Edn3 (Endothelin-3), Mus musculus

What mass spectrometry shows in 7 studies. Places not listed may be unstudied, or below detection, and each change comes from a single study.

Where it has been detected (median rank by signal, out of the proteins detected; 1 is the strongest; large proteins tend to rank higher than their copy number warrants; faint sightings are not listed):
cerebrospinal fluid	rank 380 of 1500 (6 studies, 330 to 420)
amniotic fluid	rank 290 of 530 (1 study)

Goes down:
cerebrospinal fluid of mice | A30P alpha-synuclein transgenic vs wild type, at 18 months of age | 1.8-fold (n=6)
cerebrospinal fluid of mice | 18 months vs 3 months of age, A30P transgenic | 1.5-fold (n=6)